Title: Sus scrofa Large ribosomal subunit protein uL3m (MRPL3)

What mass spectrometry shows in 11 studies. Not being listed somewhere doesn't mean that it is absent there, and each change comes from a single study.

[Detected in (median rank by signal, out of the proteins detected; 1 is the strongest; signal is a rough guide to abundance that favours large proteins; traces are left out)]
- anterior pituitary cells	#1600 of 6400 (1 study)
- stomach pylorus	#1100 of 3000 (1 study)
- left ventricle	#1600 of 5000 (1 study)
- ileum	#1400 of 3300 (1 study)
- right ventricle	#1800 of 5000 (1 study)
- duodenum	#1600 of 3500 (1 study)
- jejunum	#1600 of 3500 (1 study)
- distal colon	#1600 of 3200 (1 study)
- right atrium	#2300 of 5200 (1 study)
- left atrium	#2500 of 5200 (1 study)
- granulosa cells	#2300 of 4300 (1 study)
- pancreatic ductal organoids	#3400 of 8300 (1 study)
- kidney	#2200 of 3300 (1 study)
- liver	#3000 of 5600 (1 study)
- cecum	#2400 of 3500 (1 study)
- pancreas	#3300 of 6000 (1 study)
- caudate nucleus	#3400 of 5100 (1 study)

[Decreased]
- 240 days vs 60 days of age [backfat of Ningxiang barrow pigs]: 1.4x (n=3)
- 360 days vs 60 days of age [backfat of Ningxiang barrow pigs]: 1.4x (n=3)
- 6 months vs 0 months old, small-body Lijiang pigs [longissimus dorsi muscle of small-body Lijiang pigs]: 1.6x (n=3)